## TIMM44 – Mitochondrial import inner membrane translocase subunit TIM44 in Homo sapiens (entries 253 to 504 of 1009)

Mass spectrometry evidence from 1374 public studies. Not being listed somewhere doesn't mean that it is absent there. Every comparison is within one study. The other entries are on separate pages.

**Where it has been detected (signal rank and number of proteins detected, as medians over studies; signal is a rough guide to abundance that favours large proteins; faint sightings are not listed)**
- liver spheroids — #840 of 3700 (2 studies, 740 to 940)
- ACH-3P cells — #700 of 2600 (1 study)
- C-28/I2 cells — #850 of 3800 (1 study)
- hepatic stellate cells — #1100 of 6400 (1 study)
- VCaP cells — #1100 of 6300 (2 studies)
- HCC1937 cells — #890 of 4100 (1 study)
- cultured breast cell line — #1200 of 6900 (1 study)
- HLE-B3 cells — #950 of 4600 (1 study)
- stem cell-derived islets — #960 of 4700 (1 study)
- ML-2 cells — #1100 of 5800 (1 study)
- ERα-CALUX cells — #960 of 4700 (1 study)
- SK-BR-3 cells — #1000 of 5600 (3 studies, 560 to 1300)
- HFFF-TERT fibroblasts (Homo sapiens with Vaccinia virus) — #1200 of 6900 (2 studies, 1000 to 1300)
- myospheres — #690 of 2500 (1 study)
- iPSC-derived astrocytes (Homo sapiens with JC polyomavirus) — #1200 of 7600 (1 study)
- luminal progenitor cells — #1100 of 5800 (1 study)
- Caco-2 cells — #940 of 4500 (7 studies, 730 to 2200)
- A375R cells — #1100 of 5600 (1 study)
- SUM159PT cells — #1000 of 5600 (5 studies, 700 to 1800)
- bone marrow stromal stem cells — #860 of 3700 (1 study)
- pancreatic cancer cell lines — #840 of 3500 (1 study)
- LP-1 cells — #1300 of 8100 (1 study)
- Panc-1 cells — #1100 of 5600 (8 studies, middle half 950 to 1300)
- nasal mucosa — #900 of 4000 (1 study)
- H1299 cells — #1200 of 7300 (3 studies, 710 to 1200)
- SIG-M5 cells — #1100 of 5800 (1 study)
- HT-29 cells — #1200 of 7100 (6 studies, 1100 to 2000)
- OCI-AML2 cells — #1000 of 5200 (2 studies, 1000 to 1100)
- A2780 cells — #1100 of 6100 (4 studies, 670 to 1300)
- Jurkat cells — #1100 of 5900 (18 studies, middle half 910 to 1500)
- neural progenitor cells — #1200 of 7300 (3 studies, 420 to 1500)
- dermal microvascular endothelial cells — #1200 of 6700 (2 studies, 1100 to 1300)
- SKOV3-IP1 cells — #1200 of 6300 (1 study)
- T47D cells — #950 of 4300 (8 studies, middle half 820 to 1000)
- low-grade serous ovarian carcinoma cell lines — #1100 of 5500 (1 study)
- fibroblasts (Homo sapiens with Human betaherpesvirus 5) — #1200 of 6900 (1 study)
- 22Rv1 cells — #1000 of 5100 (9 studies, middle half 790 to 1200)
- U-87 MG cells — #1100 of 5200 (4 studies, 150 to 1500)
- MRC-5 cells (Homo sapiens with Simian adenovirus Y25 with Severe acute respiratory syndrome coronavirus 2) — #1100 of 5900 (1 study)
- H441 cells — #1300 of 7600 (3 studies, 580 to 1600)
- iPSC-derived retinal pigment epithelium — #1300 of 7600 (1 study)
- skull — #1100 of 5100 (1 study)
- BT-474 cells — #1100 of 5800 (4 studies, 870 to 2200)
- NCI-H292 cells — #670 of 2000 (1 study)
- kidney tubulointerstitium — #1200 of 6800 (1 study)
- iPSC-derived midbrain progenitor cells — #1200 of 6700 (1 study)
- liver sinusoidal endothelial cells — #1200 of 6800 (1 study)
- OVCAR-8 cells — #1200 of 6000 (3 studies, 910 to 1600)
- Patu-T cells — #790 of 2800 (1 study)
- A549 cells (Homo sapiens with Simian adenovirus Y25 with Severe acute respiratory syndrome coronavirus 2) — #1200 of 6400 (1 study)
- BLM cells — #1300 of 7700 (1 study)
- H9 embryonic stem cells — #1000 of 4600 (1 study)
- SW48 cells — #890 of 3400 (1 study)
- dermal lymphatic endothelial cells — #1000 of 4600 (1 study)
- imBMEP-A cells — #900 of 3500 (1 study)
- muscle-tendon tissue — #840 of 3000 (1 study)
- CuFi-5 cells — #930 of 3700 (1 study)
- SK-MEL-2 cells — #1200 of 6600 (1 study)
- SK-N-SH cells (Homo sapiens with Severe acute respiratory syndrome coronavirus 2) — #1000 of 4600 (1 study)
- Mast97 cells — #1400 of 8700 (1 study)
- MRC-5 cells — #1200 of 5900 (1 study)
- THP-1 cells (Homo sapiens with Semliki Forest virus) — #1100 of 4900 (1 study)
- adipocytes — #950 of 3700 (2 studies, 920 to 970)
- CHLA-266 cells — #810 of 2700 (1 study)
- mobilized peripheral blood CD34+ cells — #1400 of 8300 (1 study)
- right ventricle myocardium — #800 of 2600 (1 study)
- tumor-associated macrophages — #1100 of 4700 (2 studies, 930 to 1200)
- bone marrow plasma cells — #1100 of 4900 (2 studies, 890 to 1300)
- Ewing sarcoma cells — #1300 of 7300 (1 study)
- HCCLM3 cells — #1200 of 5800 (1 study)
- iPSC-derived cardiomyocyte differentiation culture — #1000 of 4400 (1 study)
- cholangiocytes — #1400 of 7500 (1 study)
- soleus muscle — #1100 of 4700 (2 studies, 840 to 1300)
- UPMM2 cells — #860 of 3000 (1 study)
- Huh1 cells — #1200 of 5900 (2 studies)
- internal thoracic artery endothelial cells — #870 of 3000 (1 study)
- granulosa cells — #1000 of 4000 (4 studies, 580 to 1600)
- CD4+ CAR-T cells — #1100 of 5100 (1 study)
- interventricular septum — #1200 of 5400 (1 study)
- hCMEC/D3 cells — #1200 of 5500 (2 studies, 1100 to 1300)
- leukemic stem/progenitor cells — #1400 of 7800 (1 study)
- AML blasts — #1200 of 5800 (2 studies, 790 to 1600)
- MAST109 cells — #1500 of 8700 (1 study)
- Panc 10.05 cells — #1200 of 5500 (1 study)
- SK-MEL-147 cells — #1400 of 8000 (1 study)
- HaCaT cells (Homo sapiens with Human alphaherpesvirus 1) — #1200 of 5800 (1 study)
- DKFZ-BT40 cells — #1200 of 5600 (1 study)
- induced neurons — #1200 of 5900 (5 studies, 700 to 1300)
- enteroids — #1300 of 6300 (1 study)
- Calu-3 cells — #1400 of 7400 (2 studies, 770 to 2000)
- H1792 cells — #880 of 2900 (1 study)
- ovarian clear cell carcinoma cells — #1300 of 6100 (1 study)
- HPAC cells — #1300 of 6100 (1 study)
- NCI-H838 cells — #920 of 3100 (1 study)
- vertebra — #1200 of 5700 (1 study)
- peripheral blood mononuclear cells — #1300 of 6100 (4 studies, 1100 to 1800)
- iPSC-derived dopaminergic neurons — #1500 of 8800 (1 study)
- UPMD2 cells — #920 of 3200 (1 study)
- pelvis bone marrow — #1200 of 5500 (1 study)
- retinal pigment epithelium — #1400 of 7100 (1 study)
- dermal fibroblasts — #1200 of 5300 (10 studies, middle half 1000 to 1900)
- vertebra bone marrow — #1200 of 5400 (1 study)
- trophoblast stem cells — #1200 of 5200 (2 studies, 970 to 1400)
- hTERT RPE-1 cells — #1400 of 7100 (3 studies, 1200 to 3200)
- SaOS-2 cells — #1200 of 5400 (2 studies)
- HFF-1 cells (Homo sapiens with Human betaherpesvirus 5) — #1200 of 5100 (1 study)
- QBI-293 cells — #1400 of 7000 (1 study)
- glioblastoma cells — #1200 of 5000 (6 studies, 690 to 1600)
- RKO cells — #1200 of 5600 (8 studies, middle half 990 to 1600)
- iPSC-derived podocytes — #970 of 3400 (1 study)
- KBM-7 cells — #1400 of 7500 (1 study)
- pancreatic duct-like organoids — #1200 of 5200 (2 studies, 1100 to 1300)
- esophagus — #1300 of 5800 (3 studies, 640 to 2900)
- limbal epithelial stem cells — #1100 of 4100 (1 study)
- foreskin fibroblasts — #1200 of 5100 (2 studies, 980 to 1400)
- pelvis — #1200 of 5400 (1 study)
- SGBS preadipocytes — #860 of 2600 (1 study)
- OPM-2 cells — #1500 of 8100 (1 study)
- MDA-MB-468 cells — #1300 of 5600 (5 studies, 840 to 1300)
- umbilical vein endothelial cells — #1300 of 5400 (5 studies, 720 to 2100)
- pancreatic β-like cell spheroids — #830 of 2400 (1 study)
- hepatocyte spheroids — #970 of 3200 (3 studies, 800 to 1100)
- A549 cells (Homo sapiens with Influenza A virus) — #1400 of 7100 (4 studies, 1100 to 1800)
- hippocampal graft (Homo sapiens with Mus musculus) — #1500 of 7600 (1 study)
- HaCaT cells — #1100 of 3900 (7 studies, 610 to 1300)
- VL-17A cells — #1300 of 6100 (1 study)
- A431 cells — #1400 of 6200 (4 studies, 780 to 2000)
- AML cells — #1300 of 5800 (4 studies, 380 to 1600)
- MFM223 and MDA-MB-231 cells — #1400 of 6900 (1 study)
- BT12 cells — #840 of 2400 (1 study)
- peripheral blood AML blasts — #1300 of 5500 (1 study)
- endometrium — #1100 of 4000 (1 study)
- heart — #1000 of 3500 (4 studies, 720 to 1300)
- skeletal muscle fibers — #820 of 2200 (7 studies, 560 to 1400)
- iPSC-derived astrocytes — #1500 of 6800 (4 studies, 340 to 1700)
- colon goblet cells — #1500 of 6800 (1 study)
- premotor cortex — #1100 of 3700 (1 study)
- cancer-associated fibroblasts — #1400 of 6700 (2 studies, 930 to 2000)
- jejunal enterocytes — #1400 of 6200 (1 study)
- peripheral blood leukemia cells — #1300 of 5600 (3 studies)
- temporal cortex — #1200 of 4800 (2 studies, 1100 to 1300)
- HFFF2 cells — #1500 of 6700 (1 study)
- intestinal epithelial cell monolayers — #1300 of 5500 (1 study)
- hepatocyte-like cells — #1000 of 3300 (1 study)
- HUVEC-CS cells — #1400 of 5900 (1 study)
- neural stem cells — #1600 of 8400 (2 studies, 1600 to 1700)
- urothelial cells (Homo sapiens with BK polyomavirus) — #1500 of 7500 (1 study)
- Huh7 xenograft tumor (Homo sapiens with Mus musculus) — #1200 of 4400 (1 study)
- A549-hACE2 cells (Homo sapiens with Severe acute respiratory syndrome coronavirus 2) — #1500 of 6700 (1 study)
- skin tumor — #1400 of 6500 (1 study)
- DU145 cells — #1400 of 6200 (2 studies, 1200 to 1700)
- CHME3 cells — #1100 of 3800 (1 study)
- lung adenocarcinoma cells — #1500 of 7100 (2 studies, 630 to 2400)
- THP-1 cells — #1200 of 4600 (18 studies, middle half 1100 to 1300)
- OCI-AML3 cells — #1200 of 4300 (3 studies, 960 to 1300)
- CD4+ T cells — #1300 of 5200 (4 studies, 670 to 1500)
- DKFZ-BT66 cells — #1400 of 5700 (1 study)
- EA.hy926 cells — #1600 of 7900 (2 studies, 1200 to 2100)
- liver metastasis — #1500 of 7000 (1 study)
- Ishikawa cells — #1300 of 5400 (2 studies, 790 to 1900)
- prostate cancer organoids — #1500 of 7100 (1 study)
- ovarian carcinoma — #1200 of 4400 (1 study)
- organotypic epidermis — #1500 of 6700 (1 study)
- CD8+ CAR-T cells — #1500 of 6400 (1 study)
- adrenal gland — #1500 of 6300 (3 studies, 770 to 2200)
- MCF10A cells — #1200 of 4500 (10 studies, middle half 1000 to 1500)
- SH-SY5Y cells — #1500 of 7100 (15 studies, middle half 1200 to 1900)
- brain microvascular endothelial cells — #1300 of 4900 (5 studies, 980 to 1500)
- urothelial cells — #1600 of 7500 (1 study)
- A549-hACE2 cells — #1500 of 6700 (1 study)
- cerebral cortex — #1400 of 5500 (4 studies, 580 to 1800)
- LNCaP-abl cells — #810 of 1900 (1 study)
- SCaBER cells — #1400 of 5400 (1 study)
- AC16 cells — #1500 of 6500 (2 studies, 1400 to 1600)
- cortical organoids — #1300 of 4900 (4 studies, 1000 to 1400)
- A549 cells — #1500 of 6200 (29 studies, middle half 1200 to 1800)
- hTERT-BJ-5ta fibroblasts — #900 of 2300 (1 study)
- SK-OV-3 cells — #1200 of 4400 (4 studies, 750 to 2200)
- U251 cells — #1400 of 5400 (3 studies, 770 to 1400)
- HPNE cells — #1300 of 4900 (1 study)
- RCC4 cells — #1500 of 6300 (1 study)
- frontal cortex — #1200 of 3900 (4 studies, 1200 to 1900)
- DLD-1 cells — #1200 of 4200 (8 studies, middle half 960 to 1500)
- OE33 cells — #1300 of 4600 (2 studies, 1200 to 1400)
- CD34+ hematopoietic stem/progenitor cells — #1600 of 7000 (1 study)
- astrocytes — #1200 of 4000 (3 studies, 580 to 1500)
- D283 Med cells — #1900 of 9600 (1 study)
- lentoid bodies — #1800 of 8700 (1 study)
- HBLAK cells — #940 of 2400 (1 study)
- bone marrow mesenchymal stem cells — #1200 of 4000 (3 studies, 900 to 2400)
- epithelial cells — #1000 of 2900 (1 study)
- mammary xenograft tumor (Homo sapiens with Mus musculus) — #1700 of 8100 (1 study)
- stem cell-derived cardiomyocyte aggregates — #1200 of 4000 (1 study)
- SeAx cells — #1100 of 3500 (1 study)
- THP-1 macrophages — #1300 of 4800 (8 studies, middle half 1200 to 1500)
- kidney — #1200 of 3900 (5 studies, 920 to 1400)
- NUGC cells — #920 of 2200 (1 study)
- kidney cortex — #1300 of 4600 (2 studies, 1300 to 1400)
- SCC61 cells — #1100 of 3300 (1 study)
- neuroblastoma cells — #1000 of 2700 (2 studies, 980 to 1100)
- hepatocytes — #1200 of 3500 (7 studies, 1000 to 1300)
- IMR-32 cells — #1100 of 3200 (1 study)
- pluripotent stem cell-derived neurons — #1200 of 4100 (1 study)
- fibroblasts (Homo sapiens with Murine respirovirus) — #1700 of 7300 (1 study)
- Calu-3 cells (Homo sapiens with Severe acute respiratory syndrome coronavirus 2) — #1700 of 7400 (4 studies, 970 to 2300)
- MO3.13 cells — #850 of 1800 (4 studies, 500 to 1400)
- skeletal muscle — #980 of 2400 (12 studies, middle half 790 to 1300)
- CD4+CCR6+ T cells — #1400 of 5000 (1 study)
- pancreatic neuroendocrine neoplasm — #1700 of 7000 (1 study)
- CD8+ T cells — #1000 of 2800 (2 studies, 610 to 1500)
- SUIT-2.028 cells — #840 of 1700 (1 study)
- LN-229 cells — #1100 of 2900 (1 study)
- MDA-MB-415 cells — #1300 of 4000 (1 study)
- HGEK-16 gingival keratinocytes — #1100 of 3100 (1 study)
- WI-38 cells — #1000 of 2500 (1 study)
- osteosarcoma cells — #1700 of 7100 (1 study)
- neurons — #1500 of 5800 (1 study)
- HK-2 cells (Homo sapiens with Severe acute respiratory syndrome coronavirus 2) — #1300 of 4300 (1 study)
- pancreatic tumor — #1800 of 8200 (2 studies, 1600 to 2100)
- HCT-15 cells — #1500 of 5900 (2 studies, 950 to 2100)
- SK-MEL-239 cells — #1400 of 4700 (1 study)
- BJ-5ta cells — #1600 of 6400 (1 study)
- MDA-MB-436 cells — #820 of 1600 (1 study)
- ECRF24 cells — #1200 of 3300 (1 study)
- AGS cells — #1500 of 5300 (3 studies, 1400 to 1900)
- myocardium — #1100 of 2800 (1 study)
- SK-N-SH cells — #1200 of 3300 (1 study)
- SW1990 cells — #1700 of 7000 (1 study)
- SK-N-SH cells (Homo sapiens with Japanese encephalitis virus) — #1200 of 3200 (1 study)
- MelJuSo cells — #1400 of 5000 (2 studies, 890 to 2000)
- kidney organoids — #1300 of 4200 (1 study)
- BeWo b30 cells — #1300 of 4000 (1 study)
- small intestine epithelium — #610 of 890 (1 study)
- JHOC-5 cells — #1700 of 6900 (2 studies, 1300 to 2100)
- CHP-212 cells — #900 of 1900 (1 study)
- double-positive cells — #1600 of 5800 (1 study)
- SU-DIPGXIII cells — #1100 of 2600 (1 study)
- Capan-2 cells — #1400 of 4900 (1 study)
- head and neck squamous cell carcinoma tumor — #2000 of 9200 (1 study)
- HGEK-16 gingival keratinocytes (Homo sapiens with Aggregatibacter aphrophilus) — #1200 of 3300 (1 study)
- endothelial colony forming cells — #1900 of 8300 (1 study)
- diffuse intrinsic pontine glioma cells — #1100 of 2600 (1 study)
- liver — #1400 of 4700 (20 studies, middle half 1200 to 1700)
- cerebellum — #1300 of 3700 (4 studies, 520 to 2300)
- SK-N-SH cells (Homo sapiens with West Nile virus) — #1200 of 3200 (1 study)
- N/TERT keratinocytes — #1400 of 4700 (1 study)
- hepatic progenitor cells — #1200 of 3400 (1 study)
- HepaRG cells — #990 of 2200 (3 studies, 950 to 1300)
- mesenchymal stem cells — #1500 of 4800 (4 studies, 870 to 2000)
- 3D bone model — #1200 of 3300 (1 study)
- SK-HEP-1 cells — #1300 of 3600 (1 study)
- pancreatic stellate cells — #1400 of 4200 (1 study)